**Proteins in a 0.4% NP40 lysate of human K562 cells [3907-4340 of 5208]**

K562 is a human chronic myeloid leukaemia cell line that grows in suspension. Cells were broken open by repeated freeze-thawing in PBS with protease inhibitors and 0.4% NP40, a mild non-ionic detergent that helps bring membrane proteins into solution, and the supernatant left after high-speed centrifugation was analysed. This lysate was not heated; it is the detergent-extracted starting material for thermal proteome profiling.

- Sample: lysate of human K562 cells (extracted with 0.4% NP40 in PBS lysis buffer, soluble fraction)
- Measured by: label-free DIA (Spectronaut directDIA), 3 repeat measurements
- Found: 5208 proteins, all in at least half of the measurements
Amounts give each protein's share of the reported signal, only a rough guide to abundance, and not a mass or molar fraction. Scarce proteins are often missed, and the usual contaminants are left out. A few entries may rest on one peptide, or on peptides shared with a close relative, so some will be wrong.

- GNAQ Guanine nucleotide-binding protein G(q) subunit alpha [18 ppm]
- POLR3F DNA-directed RNA polymerase III subunit RPC6 [18 ppm]
- DNAJC17 DnaJ homolog subfamily C member 17 [18 ppm]
- REXO4 RNA exonuclease 4 [18 ppm]
- MT-ND4 NADH-ubiquinone oxidoreductase chain 4 [18 ppm]
- ATG5 Autophagy protein 5 [18 ppm]
- MAPKAPK3 MAP kinase-activated protein kinase 3 [18 ppm]
- FTSJ1 tRNA (cytidine(32)/guanosine(34)-2'-O)-methyltransferase [18 ppm]
- FMNL1 Formin-like protein 1 [18 ppm]
- BCKDK Branched-chain alpha-ketoacid dehydrogenase kinase [18 ppm]
- MED4 Mediator of RNA polymerase II transcription subunit 4 [18 ppm]
- STX16 Syntaxin-16 [18 ppm]
- NT5C3B 7-methylguanosine phosphate-specific 5'-nucleotidase [18 ppm]
- NDUFAF5 Arginine-hydroxylase NDUFAF5, mitochondrial [18 ppm, found in 2 of 3]
- BPTF Nucleosome-remodeling factor subunit BPTF [18 ppm]
- CEP43 Centrosomal protein 43 [18 ppm]
- SPRYD4 SPRY domain-containing protein 4 [18 ppm, found in 2 of 3]
- MORF4L1 Mortality factor 4-like protein 1 [18 ppm]
- GPAT3 Glycerol-3-phosphate acyltransferase 3 [18 ppm, found in 2 of 3]
- ZNF320/ZNF860/ZNF888/… Zinc finger protein 320 [18 ppm, found in 2 of 3]
- PPFIA3 Liprin-alpha-3 [18 ppm]
- WTAP Pre-mRNA-splicing regulator WTAP [18 ppm]
- NCR3LG1 Natural cytotoxicity triggering receptor 3 ligand 1 [18 ppm]
- MIA2 Melanoma inhibitory activity protein 2 [18 ppm]
- GPALPP1 GPALPP motifs-containing protein 1 [18 ppm]
- SUZ12 Polycomb protein SUZ12 [18 ppm]
- SKA2 Spindle and kinetochore-associated protein 2 [18 ppm, found in 2 of 3]
- ARG2 Arginase-2, mitochondrial [18 ppm]
- AMMECR1 Nuclear protein AMMECR1 [18 ppm]
- TXN2 Thioredoxin, mitochondrial [18 ppm]
- SLC12A2 Solute carrier family 12 member 2 [18 ppm]
- TMEM209 Transmembrane protein 209 [18 ppm]
- MFSD1 Lysosomal dipeptide transporter MFSD1 [18 ppm, found in 2 of 3]
- DDHD2 Triacylglycerol hydrolase DDHD2 [18 ppm]
- ALG3 Dol-P-Man:Man(5)GlcNAc(2)-PP-Dol alpha-1,3-mannosyltransferase [18 ppm, found in 2 of 3]
- FKBPL FK506-binding protein-like [18 ppm, found in 2 of 3]
- SIKE1 Suppressor of IKBKE 1 [18 ppm]
- SYT10 Synaptotagmin-10 [18 ppm, found in 2 of 3]
- HEPH Hephaestin [18 ppm]
- CCDC137 Coiled-coil domain-containing protein 137 [18 ppm]
- PKN2 Serine/threonine-protein kinase N2 [18 ppm]
- NUMB Protein numb homolog [18 ppm]
- SLC7A1 High affinity cationic amino acid transporter 1 [18 ppm]
- LYRM4 LYR motif-containing protein 4 [17 ppm]
- CAMLG Guided entry of tail-anchored proteins factor CAMLG [17 ppm]
- MED25 Mediator of RNA polymerase II transcription subunit 25 [17 ppm]
- SSNA1 Microtubule nucleation factor SSNA1 [17 ppm]
- NIBAN1 Protein Niban 1 [17 ppm]
- MTFP1 Mitochondrial fission process protein 1 [17 ppm, found in 2 of 3]
- SAFB Scaffold attachment factor B1 [17 ppm]
- RSBN1 Lysine-specific demethylase 9 [17 ppm]
- HECTD3 E3 ubiquitin-protein ligase HECTD3 [17 ppm]
- XAB2 Pre-mRNA-splicing factor SYF1 [17 ppm]
- POLE2 DNA polymerase epsilon subunit 2 [17 ppm]
- UBE3C Ubiquitin-protein ligase E3C [17 ppm]
- MARK3 MAP/microtubule affinity-regulating kinase 3 [17 ppm]
- CDS2 Phosphatidate cytidylyltransferase 2 [17 ppm]
- STX6 Syntaxin-6 [17 ppm]
- CIT Citron Rho-interacting kinase [17 ppm]
- SOAT1 Sterol O-acyltransferase 1 [17 ppm]
- CCNB1 G2/mitotic-specific cyclin-B1 [17 ppm]
- RCE1 CAAX prenyl protease 2 [17 ppm, found in 2 of 3]
- USP34 Ubiquitin carboxyl-terminal hydrolase 34 [17 ppm]
- CYB5R4 Cytochrome b5 reductase 4 [17 ppm]
- PCYOX1L Prenylcysteine oxidase 1-like [17 ppm, found in 2 of 3]
- LIMA1 LIM domain and actin-binding protein 1 [17 ppm]
- RECQL5 ATP-dependent DNA helicase Q5 [17 ppm]
- NAT1 Arylamine N-acetyltransferase 1 [17 ppm]
- NGLY1 Peptide-N(4)-(N-acetyl-beta-glucosaminyl)asparagine amidase [17 ppm]
- GLMP Glycosylated lysosomal membrane protein [17 ppm, found in 2 of 3]
- POLR1A DNA-directed RNA polymerase I subunit RPA1 [17 ppm]
- RNF123 E3 ubiquitin-protein ligase RNF123 [17 ppm]
- ITSN1 Intersectin-1 [17 ppm]
- TBC1D24 TBC1 domain family member 24 [17 ppm]
- PPP2R2D Serine/threonine-protein phosphatase 2A 55 kDa regulatory subunit B delta isoform [17 ppm]
- PUM2 Pumilio homolog 2 [17 ppm, found in 2 of 3]
- MGAT2 Alpha-1,6-mannosyl-glycoprotein 2-beta-N-acetylglucosaminyltransferase [17 ppm]
- RFK Riboflavin kinase [17 ppm]
- FAM234A Protein FAM234A [17 ppm]
- GAB2 GRB2-associated-binding protein 2 [17 ppm]
- GTPBP10 GTP-binding protein 10 [17 ppm]
- MIEF1 Mitochondrial dynamics protein MIEF1 [17 ppm]
- RABGEF1 Rab5 GDP/GTP exchange factor [17 ppm]
- RAB23 Ras-related protein Rab-23 [17 ppm]
- COL18A1 Collagen alpha-1(XVIII) chain [17 ppm]
- GIT1 ARF GTPase-activating protein GIT1 [17 ppm]
- WAC WW domain-containing adapter protein with coiled-coil [17 ppm]
- EFHD1 EF-hand domain-containing protein D1 [17 ppm]
- TAF8 Transcription initiation factor TFIID subunit 8 [17 ppm]
- TAP1 Antigen peptide transporter 1 [17 ppm]
- VPS37B Vacuolar protein sorting-associated protein 37B [17 ppm]
- SUN2 SUN domain-containing protein 2 [17 ppm]
- ISCA2 Iron-sulfur cluster assembly 2 homolog, mitochondrial [17 ppm, found in 2 of 3]
- ORC3 Origin recognition complex subunit 3 [17 ppm]
- TEX10 Testis-expressed protein 10 [17 ppm]
- PRSS21 Testisin [17 ppm]
- LZTR1 Leucine-zipper-like transcriptional regulator 1 [17 ppm]
- RBM33 RNA-binding protein 33 [17 ppm]
- CCDC59 Thyroid transcription factor 1-associated protein 26 [17 ppm]
- PCNT Pericentrin [17 ppm, found in 2 of 3]
- ZWINT Outer kinetochore KNL1 complex subunit ZWINT [17 ppm]
- INTS5 Integrator complex subunit 5 [17 ppm]
- PPM1H Protein phosphatase 1H [17 ppm]
- CDK12 Cyclin-dependent kinase 12 [17 ppm]
- DTNBP1 Dysbindin [17 ppm]
- BCAR1 Breast cancer anti-estrogen resistance protein 1 [16 ppm]
- MKLN1 Muskelin [16 ppm]
- ALG2 Alpha-1,3/1,6-mannosyltransferase ALG2 [16 ppm]
- NT5DC2 5'-nucleotidase domain-containing protein 2 [16 ppm]
- SCAMP1 Secretory carrier-associated membrane protein 1 [16 ppm]
- MRGBP MRG/MORF4L-binding protein [16 ppm, found in 2 of 3]
- DNAJC13 DnaJ homolog subfamily C member 13 [16 ppm]
- TIMM17B Mitochondrial import inner membrane translocase subunit Tim17-B [16 ppm]
- GTF2H2/GTF2H2C General transcription factor IIH subunit 2 [16 ppm]
- SP1 Transcription factor Sp1 [16 ppm]
- RIPOR1 Rho family-interacting cell polarization regulator 1 [16 ppm]
- RRM2B Ribonucleoside-diphosphate reductase subunit M2 B [16 ppm]
- ELAPOR2 Endosome/lysosome-associated apoptosis and autophagy regulator family member 2 [16 ppm]
- TOR2A Torsin-2A [16 ppm]
- TMEM38B Trimeric intracellular cation channel type B [16 ppm, found in 2 of 3]
- MALT1 Mucosa-associated lymphoid tissue lymphoma translocation protein 1 [16 ppm]
- VMA12 Vacuolar ATPase assembly protein VMA12 [16 ppm, found in 2 of 3]
- C17orf75 Protein Njmu-R1 [16 ppm]
- HPCAL1 Hippocalcin-like protein 1 [16 ppm]
- DNAJC12 DnaJ homolog subfamily C member 12 [16 ppm]
- PAK4 Serine/threonine-protein kinase PAK 4 [16 ppm]
- WDR36 WD repeat-containing protein 36 [16 ppm]
- COMMD8 COMM domain-containing protein 8 [16 ppm]
- GTF3C3 General transcription factor 3C polypeptide 3 [16 ppm]
- VIRMA Protein virilizer homolog [16 ppm]
- ORC2 Origin recognition complex subunit 2 [16 ppm]
- MTCH1 Mitochondrial carrier homolog 1 [16 ppm]
- PCID2 PCI domain-containing protein 2 [16 ppm]
- BRD7 Bromodomain-containing protein 7 [16 ppm]
- PPP1R3D Protein phosphatase 1 regulatory subunit 3D [16 ppm]
- CST3 Cystatin-C [16 ppm]
- MED28 Mediator of RNA polymerase II transcription subunit 28 [16 ppm]
- TAF6L TAF6-like RNA polymerase II p300/CBP-associated factor-associated factor 65 kDa subunit 6L [16 ppm]
- POLR3B DNA-directed RNA polymerase III subunit RPC2 [16 ppm]
- VPS39 Vam6/Vps39-like protein [16 ppm]
- LEPROTL1 Leptin receptor overlapping transcript-like 1 [16 ppm]
- MRM3 rRNA methyltransferase 3, mitochondrial [16 ppm]
- MITD1 MIT domain-containing protein 1 [16 ppm]
- SLC17A5 Sialin [16 ppm]
- NEDD4 E3 ubiquitin-protein ligase NEDD4 [16 ppm, found in 2 of 3]
- ACSL4 Long-chain-fatty-acid--CoA ligase 4 [16 ppm]
- TMEM259 Membralin [16 ppm]
- OSBPL6 Oxysterol-binding protein-related protein 6 [16 ppm]
- RBM47 RNA-binding protein 47 [16 ppm]
- RIPK2 Receptor-interacting serine/threonine-protein kinase 2 [16 ppm]
- OVCA2 Esterase OVCA2 [16 ppm]
- PCIF1 mRNA (2'-O-methyladenosine-N(6)-)-methyltransferase [16 ppm]
- TRIM24 Transcription intermediary factor 1-alpha [16 ppm]
- ECSIT Evolutionarily conserved signaling intermediate in Toll pathway, mitochondrial [16 ppm]
- NOC4L Nucleolar complex protein 4 homolog [16 ppm]
- RAD51C DNA repair protein RAD51 homolog 3 [16 ppm, found in 2 of 3]
- CHMP7 Charged multivesicular body protein 7 [16 ppm]
- TSEN54 tRNA-splicing endonuclease subunit Sen54 [16 ppm]
- DSG2 Desmoglein-2 [16 ppm]
- CRYAB Alpha-crystallin B chain [16 ppm]
- BLTP3A Bridge-like lipid transfer protein family member 3A [16 ppm]
- MLST8 Target of rapamycin complex subunit LST8 [16 ppm]
- DDX50 ATP-dependent RNA helicase DDX50 [16 ppm]
- SLC9A6 Sodium/hydrogen exchanger 6 [16 ppm]
- CD58 Lymphocyte function-associated antigen 3 [16 ppm, found in 2 of 3]
- MED23 Mediator of RNA polymerase II transcription subunit 23 [16 ppm]
- HAUS7 HAUS augmin-like complex subunit 7 [16 ppm]
- FAM120B Constitutive coactivator of peroxisome proliferator-activated receptor gamma [16 ppm]
- KIF15 Kinesin-like protein KIF15 [16 ppm]
- ERLEC1 Endoplasmic reticulum lectin 1 [16 ppm]
- BPGM Bisphosphoglycerate mutase [16 ppm]
- DHRS3 Short-chain dehydrogenase/reductase 3 [16 ppm]
- TAP2 Antigen peptide transporter 2 [16 ppm]
- VWA8 von Willebrand factor A domain-containing protein 8 [16 ppm]
- GOPC Golgi-associated PDZ and coiled-coil motif-containing protein [16 ppm]
- WDR7 WD repeat-containing protein 7 [16 ppm]
- ANKLE2 Ankyrin repeat and LEM domain-containing protein 2 [16 ppm]
- AGO1 Protein argonaute-1 [16 ppm, found in 2 of 3]
- HIRA Protein HIRA [16 ppm]
- USP32 Ubiquitin carboxyl-terminal hydrolase 32 [16 ppm]
- RAB5B Ras-related protein Rab-5B [16 ppm]
- BRAT1 Integrator complex assembly factor BRAT1 [16 ppm]
- ACTR6 Actin-related protein 6 [15 ppm]
- RAP1GAP Rap1 GTPase-activating protein 1 [15 ppm]
- TSEN2 tRNA-splicing endonuclease subunit Sen2 [15 ppm]
- SH3BP1 SH3 domain-binding protein 1 [15 ppm, found in 2 of 3]
- GLRX Glutaredoxin-1 [15 ppm]
- ZFC3H1 Zinc finger C3H1 domain-containing protein [15 ppm]
- RDH14 Retinol dehydrogenase 14 [15 ppm]
- AAMP Angio-associated migratory cell protein [15 ppm]
- MTMR2 Phosphatidylinositol-3,5-bisphosphate 3-phosphatase MTMR2 [15 ppm]
- THNSL1 Threonine synthase-like 1 [15 ppm]
- TMPRSS9 Transmembrane protease serine 9 [15 ppm, found in 2 of 3]
- GSTZ1 Maleylacetoacetate isomerase [15 ppm, found in 2 of 3]
- RBM15 RNA-binding protein 15 [15 ppm]
- OSTF1 Osteoclast-stimulating factor 1 [15 ppm]
- SIGMAR1 Sigma non-opioid intracellular receptor 1 [15 ppm]
- GTF2H4 General transcription factor IIH subunit 4 [15 ppm]
- CBX5 Chromobox protein homolog 5 [15 ppm]
- WWP2 NEDD4-like E3 ubiquitin-protein ligase WWP2 [15 ppm]
- WIPI2 WD repeat domain phosphoinositide-interacting protein 2 [15 ppm]
- KSR1 Kinase suppressor of Ras 1 [15 ppm]
- TBP TATA-box-binding protein [15 ppm]
- STARD10 START domain-containing protein 10 [15 ppm]
- COG6 Conserved oligomeric Golgi complex subunit 6 [15 ppm, found in 2 of 3]
- DCAF16 DDB1- and CUL4-associated factor 16 [15 ppm, found in 2 of 3]
- UBL7 Ubiquitin-like protein 7 [15 ppm]
- RAB12 Ras-related protein Rab-12 [15 ppm]
- GLYR1 Cytokine-like nuclear factor N-PAC [15 ppm]
- REEP4 Receptor expression-enhancing protein 4 [15 ppm]
- B2M Beta-2-microglobulin [15 ppm]
- PTPRF Receptor-type tyrosine-protein phosphatase F [15 ppm]
- RPP14 Ribonuclease P protein subunit p14 [15 ppm, found in 2 of 3]
- C1orf50 Uncharacterized protein C1orf50 [15 ppm]
- BSDC1 BSD domain-containing protein 1 [15 ppm]
- NSA2 Ribosome biogenesis protein NSA2 homolog [15 ppm, found in 2 of 3]
- ANLN Anillin [15 ppm]
- CNNM3 Metal transporter CNNM3 [15 ppm]
- PRKAB1 5'-AMP-activated protein kinase subunit beta-1 [15 ppm]
- HUS1 Checkpoint protein HUS1 [15 ppm]
- SEL1L Protein sel-1 homolog 1 [15 ppm]
- USP22 Ubiquitin carboxyl-terminal hydrolase 22 [15 ppm]
- CCDC12 Coiled-coil domain-containing protein 12 [15 ppm]
- PIAS1/PIAS2 E3 SUMO-protein ligase PIAS1 [15 ppm]
- VTI1A Vesicle transport through interaction with t-SNAREs homolog 1A [15 ppm]
- PKMYT1 Membrane-associated tyrosine- and threonine-specific cdc2-inhibitory kinase [15 ppm]
- GPN3 GPN-loop GTPase 3 [15 ppm]
- UPF2 Regulator of nonsense transcripts 2 [15 ppm]
- GGA3 ADP-ribosylation factor-binding protein GGA3 [15 ppm]
- RMC1 Regulator of MON1-CCZ1 complex [15 ppm]
- GOLIM4 Golgi integral membrane protein 4 [15 ppm]
- PARS2 Probable proline--tRNA ligase, mitochondrial [14 ppm]
- ATP11B Phospholipid-transporting ATPase IF [14 ppm]
- POLR3D DNA-directed RNA polymerase III subunit RPC4 [14 ppm]
- AP3M2 AP-3 complex subunit mu-2 [14 ppm]
- NFXL1 NF-X1-type zinc finger protein NFXL1 [14 ppm]
- WRAP53 Telomerase Cajal body protein 1 [14 ppm]
- TOP2B DNA topoisomerase 2-beta [14 ppm]
- MYO9B Unconventional myosin-IXb [14 ppm]
- NISCH Nischarin [14 ppm]
- N4BP2 NEDD4-binding protein 2 [14 ppm]
- PHKA2 Phosphorylase b kinase regulatory subunit alpha, liver isoform [14 ppm]
- PLCG2 1-phosphatidylinositol 4,5-bisphosphate phosphodiesterase gamma-2 [14 ppm]
- DUSP9 Dual specificity protein phosphatase 9 [14 ppm]
- TNIP1 TNFAIP3-interacting protein 1 [14 ppm]
- PACS1 Phosphofurin acidic cluster sorting protein 1 [14 ppm]
- POGLUT1 Protein O-glucosyltransferase 1 [14 ppm]
- NEK7 Serine/threonine-protein kinase Nek7 [14 ppm]
- TUBGCP4 Gamma-tubulin complex component 4 [14 ppm]
- MED24 Mediator of RNA polymerase II transcription subunit 24 [14 ppm]
- POLDIP3 Polymerase delta-interacting protein 3 [14 ppm]
- MRS2 Magnesium transporter MRS2 homolog, mitochondrial [14 ppm]
- ANO10 Anoctamin-10 [14 ppm]
- PTS 6-pyruvoyl tetrahydrobiopterin synthase [14 ppm]
- DUS2 tRNA-dihydrouridine(20) synthase [NAD(P)+]-like [14 ppm]
- HSPA13 Heat shock 70 kDa protein 13 [14 ppm]
- GTF2E2 Transcription initiation factor IIE subunit beta [14 ppm]
- TRIP4 Activating signal cointegrator 1 [14 ppm]
- COG3 Conserved oligomeric Golgi complex subunit 3 [14 ppm]
- MED8 Mediator of RNA polymerase II transcription subunit 8 [14 ppm]
- STXBP5 Syntaxin-binding protein 5 [14 ppm]
- DNM1 Dynamin-1 [14 ppm]
- DSCC1 Sister chromatid cohesion protein DCC1 [14 ppm]
- HERC2 E3 ubiquitin-protein ligase HERC2 [14 ppm]
- KYAT1 Kynurenine--oxoglutarate transaminase 1 [14 ppm]
- HDDC3 Guanosine-3',5'-bis(diphosphate) 3'-pyrophosphohydrolase MESH1 [14 ppm]
- TRIT1 tRNA dimethylallyltransferase [14 ppm]
- TPD52 Tumor protein D52 [14 ppm]
- KNSTRN Small kinetochore-associated protein [14 ppm]
- GALNS N-acetylgalactosamine-6-sulfatase [14 ppm]
- GALNT5 Polypeptide N-acetylgalactosaminyltransferase 5 [14 ppm]
- BLOC1S6 Biogenesis of lysosome-related organelles complex 1 subunit 6 [14 ppm]
- POLR1B DNA-directed RNA polymerase I subunit RPA2 [14 ppm]
- MFAP1 Microfibrillar-associated protein 1 [14 ppm]
- MRPL32 Large ribosomal subunit protein bL32m [14 ppm]
- NDUFB7 NADH dehydrogenase [ubiquinone] 1 beta subcomplex subunit 7 [14 ppm]
- COQ8B Atypical kinase COQ8B, mitochondrial [14 ppm]
- HAUS6 HAUS augmin-like complex subunit 6 [14 ppm]
- C12orf57 Protein C10 [14 ppm]
- MSH3 DNA mismatch repair protein Msh3 [14 ppm]
- PBX2 Pre-B-cell leukemia transcription factor 2 [14 ppm]
- TANC1 Protein TANC1 [14 ppm]
- RP2 Protein XRP2 [14 ppm]
- SCLY Selenocysteine lyase [14 ppm]
- PDLIM4 PDZ and LIM domain protein 4 [14 ppm, found in 2 of 3]
- RALBP1 RalA-binding protein 1 [14 ppm]
- COQ9 Ubiquinone biosynthesis protein COQ9, mitochondrial [14 ppm]
- GLCCI1 Glucocorticoid-induced transcript 1 protein [14 ppm, found in 2 of 3]
- PYCARD Apoptosis-associated speck-like protein containing a CARD [14 ppm]
- SRGAP2 SLIT-ROBO Rho GTPase-activating protein 2 [14 ppm]
- AKAP9 A-kinase anchor protein 9 [14 ppm]
- CARNMT1 Carnosine N-methyltransferase [14 ppm]
- BET1 BET1 homolog [14 ppm]
- ACBD5 Acyl-CoA-binding domain-containing protein 5 [14 ppm, found in 2 of 3]
- BOD1L1 Biorientation of chromosomes in cell division protein 1-like 1 [14 ppm]
- TNFAIP2 Tumor necrosis factor alpha-induced protein 2 [14 ppm]
- SMG9 Nonsense-mediated mRNA decay factor SMG9 [14 ppm]
- KIN DNA/RNA-binding protein KIN17 [14 ppm]
- TMEM68 DGAT1/2-independent enzyme synthesizing storage lipids [14 ppm]
- TRAM1 Translocating chain-associated membrane protein 1 [14 ppm, found in 2 of 3]
- NOL9 Polynucleotide 5'-hydroxyl-kinase NOL9 [14 ppm]
- RAB3A Ras-related protein Rab-3A [14 ppm]
- XRCC4 DNA repair protein XRCC4 [14 ppm, found in 2 of 3]
- MED22 Mediator of RNA polymerase II transcription subunit 22 [14 ppm]
- ANKRD27 Ankyrin repeat domain-containing protein 27 [14 ppm]
- ASCC2 Activating signal cointegrator 1 complex subunit 2 [14 ppm]
- VPS37C Vacuolar protein sorting-associated protein 37C [14 ppm]
- SMYD3 Histone-lysine N-methyltransferase SMYD3 [14 ppm]
- TGS1 Trimethylguanosine synthase [13 ppm]
- TOR1B Torsin-1B [13 ppm]
- PUS7L Pseudouridylate synthase PUS7L [13 ppm]
- DYRK1A Dual specificity tyrosine-phosphorylation-regulated kinase 1A [13 ppm, found in 2 of 3]
- ZNF638 Zinc finger protein 638 [13 ppm]
- IFI30 Gamma-interferon-inducible lysosomal thiol reductase [13 ppm]
- STK38 Serine/threonine-protein kinase 38 [13 ppm]
- BUB1B Mitotic checkpoint serine/threonine-protein kinase BUB1 beta [13 ppm]
- SSBP3 Single-stranded DNA-binding protein 3 [13 ppm]
- FAR1 Fatty acyl-CoA reductase 1 [13 ppm]
- INTS8 Integrator complex subunit 8 [13 ppm]
- TMEM41B Transmembrane protein 41B [13 ppm]
- ERF ETS domain-containing transcription factor ERF [13 ppm]
- NOP9 Nucleolar protein 9 [13 ppm]
- SLC4A2/SLC4A3 Anion exchange protein 2 [13 ppm]
- MAGEC2 Melanoma-associated antigen C2 [13 ppm, found in 2 of 3]
- NAA35 N-alpha-acetyltransferase 35, NatC auxiliary subunit [13 ppm]
- POP5 Ribonuclease P/MRP protein subunit POP5 [13 ppm, found in 2 of 3]
- GUF1 Translation factor GUF1, mitochondrial [13 ppm]
- SLC12A7 Solute carrier family 12 member 7 [13 ppm]
- COIL Coilin [13 ppm]
- GPATCH11 G patch domain-containing protein 11 [13 ppm]
- PTPN12 Tyrosine-protein phosphatase non-receptor type 12 [13 ppm]
- RBBP9 Serine hydrolase RBBP9 [13 ppm]
- AIRIM AFG2-interacting ribosome maturation factor [13 ppm, found in 2 of 3]
- CDYL Chromodomain Y-like protein [13 ppm]
- MED27 Mediator of RNA polymerase II transcription subunit 27 [13 ppm]
- SUGP2 SURP and G-patch domain-containing protein 2 [13 ppm]
- SIRT1 NAD-dependent protein deacetylase sirtuin-1 [13 ppm]
- MCU Calcium uniporter protein, mitochondrial [13 ppm]
- PARD3 Partitioning defective 3 homolog [13 ppm]
- ADGRE5 Adhesion G protein-coupled receptor E5 [13 ppm]
- DLG1 Disks large homolog 1 [13 ppm]
- TRAF6 TNF receptor-associated factor 6 [13 ppm]
- PTPMT1 Phosphatidylglycerophosphatase and protein-tyrosine phosphatase 1 [13 ppm]
- NDRG1 Protein NDRG1 [13 ppm]
- FAM118A Protein FAM118A [13 ppm]
- HAUS1 HAUS augmin-like complex subunit 1 [13 ppm]
- SIAE Sialate O-acetylesterase [13 ppm]
- LETMD1 LETM1 domain-containing protein 1 [13 ppm]
- ZC3H8 Zinc finger CCCH domain-containing protein 8 [13 ppm]
- SLC6A8 Sodium- and chloride-dependent creatine transporter 1 [13 ppm, found in 2 of 3]
- SEPSECS O-phosphoseryl-tRNA(Sec) selenium transferase [13 ppm]
- CUL7 Cullin-7 [13 ppm]
- MALSU1 Mitochondrial assembly of ribosomal large subunit protein 1 [13 ppm]
- LTBP4 Latent-transforming growth factor beta-binding protein 4 [13 ppm]
- SMYD5 Protein-lysine N-trimethyltransferase SMYD5 [13 ppm]
- SELENOS Selenoprotein S [13 ppm]
- CKS2 Cyclin-dependent kinases regulatory subunit 2 [13 ppm]
- LZTFL1 Leucine zipper transcription factor-like protein 1 [13 ppm]
- TRIM4 E3 ubiquitin-protein ligase TRIM4 [13 ppm]
- PDS5B Sister chromatid cohesion protein PDS5 homolog B [13 ppm]
- ENOSF1 Mitochondrial enolase superfamily member 1 [13 ppm, found in 2 of 3]
- MSMO1 Methylsterol monooxygenase 1 [13 ppm]
- GOLGA7 Golgin subfamily A member 7 [13 ppm]
- CORO2A Coronin-2A [13 ppm]
- SIRT3 NAD-dependent protein deacetylase sirtuin-3, mitochondrial [13 ppm]
- NSL1 Kinetochore-associated protein NSL1 homolog [13 ppm]
- GGT3P/GGTLC3/GGT1/… Putative glutathione hydrolase 3 proenzyme [13 ppm]
- DHRS4 Dehydrogenase/reductase SDR family member 4 [13 ppm]
- BAD Bcl2-associated agonist of cell death [13 ppm]
- USP19 Ubiquitin carboxyl-terminal hydrolase 19 [13 ppm]
- TLK2 Serine/threonine-protein kinase tousled-like 2 [13 ppm]
- VAMP4 Vesicle-associated membrane protein 4 [13 ppm]
- MAP2K3 Dual specificity mitogen-activated protein kinase kinase 3 [13 ppm]
- DOLPP1 Dolichyldiphosphatase 1 [13 ppm]
- BUD13 BUD13 homolog [13 ppm]
- PROS1 Vitamin K-dependent protein S [13 ppm]
- LUZP1 Leucine zipper protein 1 [13 ppm]
- DPY19L1 Protein C-mannosyl-transferase DPY19L1 [13 ppm]
- LMNB2 Lamin-B2 [13 ppm, found in 2 of 3]
- DHRS7B Dehydrogenase/reductase SDR family member 7B [12 ppm]
- WDR41 WD repeat-containing protein 41 [12 ppm]
- CASP2 Caspase-2 [12 ppm]
- ZMYM4 Zinc finger MYM-type protein 4 [12 ppm]
- GOLPH3L Golgi phosphoprotein 3-like [12 ppm]
- RPP40 Ribonuclease P protein subunit p40 [12 ppm]
- PACSIN3 Protein kinase C and casein kinase substrate in neurons protein 3 [12 ppm]
- MCEE Methylmalonyl-CoA epimerase, mitochondrial [12 ppm]
- MTM1 Myotubularin [12 ppm]
- MTPAP Poly(A) RNA polymerase, mitochondrial [12 ppm]
- NUP107 Nuclear pore complex protein Nup107 [12 ppm]
- D2HGDH D-2-hydroxyglutarate dehydrogenase, mitochondrial [12 ppm]
- CHEK2 Serine/threonine-protein kinase Chk2 [12 ppm, found in 2 of 3]
- PIK3C3 Phosphatidylinositol 3-kinase catalytic subunit type 3 [12 ppm]
- DNAJC5 DnaJ homolog subfamily C member 5 [12 ppm]
- DOK1 Docking protein 1 [12 ppm]
- DIS3L2 DIS3-like exonuclease 2 [12 ppm]
- PTGR2 Prostaglandin reductase 2 [12 ppm]
- CHCHD7 Coiled-coil-helix-coiled-coil-helix domain-containing protein 7 [12 ppm]
- DICER1 Endoribonuclease Dicer [12 ppm]
- MCRIP2 MAPK regulated corepressor interacting protein 2 [12 ppm]
- YJU2 Splicing factor YJU2 [12 ppm]
- MGME1 Mitochondrial genome maintenance exonuclease 1 [12 ppm]
- TAF9/TAF9B Transcription initiation factor TFIID subunit 9 [12 ppm, found in 2 of 3]
- SMG8 Nonsense-mediated mRNA decay factor SMG8 [12 ppm]
- STAT6 Signal transducer and activator of transcription 6 [12 ppm]
- MKRN2 E3 ubiquitin-protein ligase makorin-2 [12 ppm, found in 2 of 3]
- GPATCH4 G patch domain-containing protein 4 [12 ppm]
- FGF2 Fibroblast growth factor 2 [12 ppm]
- ARHGAP35 Rho GTPase-activating protein 35 [12 ppm]
- FAM135A Protein FAM135A [12 ppm, found in 2 of 3]
- BORCS6 BLOC-1-related complex subunit 6 [12 ppm]
- CANT1 Soluble calcium-activated nucleotidase 1 [12 ppm]
- CYP2S1 Cytochrome P450 2S1 [12 ppm]
- GABPB1 GA-binding protein subunit beta-1 [12 ppm]
- CASP10 Caspase-10 [12 ppm]
- DNAJC6 Auxilin [12 ppm]
- TARBP1 tRNA (guanosine(18)-2'-O)-methyltransferase TARBP1 [12 ppm]
- CHAF1B Chromatin assembly factor 1 subunit B [12 ppm]
- UBE2J2 Ubiquitin-conjugating enzyme E2 J2 [12 ppm]
- HEATR6 HEAT repeat-containing protein 6 [12 ppm]
- RAD18 E3 ubiquitin-protein ligase RAD18 [12 ppm, found in 2 of 3]
- HAUS4 HAUS augmin-like complex subunit 4 [12 ppm]
- PRKD3 Serine/threonine-protein kinase D3 [12 ppm]
- NSMCE3 Non-structural maintenance of chromosomes element 3 homolog [12 ppm]
- MZT2B/MZT2A Mitotic-spindle organizing protein 2B [12 ppm, found in 2 of 3]
- AUH Methylglutaconyl-CoA hydratase, mitochondrial [12 ppm, found in 2 of 3]
- DDX51 ATP-dependent RNA helicase DDX51 [12 ppm]
- CDAN1 Codanin-1 [12 ppm]
- WDTC1 WD and tetratricopeptide repeats protein 1 [12 ppm]
- TXNL4B Thioredoxin-like protein 4B [12 ppm]
- RCL1 RNA 3'-terminal phosphate cyclase-like protein [12 ppm]
- HTRA2 Serine protease HTRA2, mitochondrial [12 ppm]
- NIPBL Nipped-B-like protein [12 ppm]
- FIGNL1 Fidgetin-like protein 1 [12 ppm]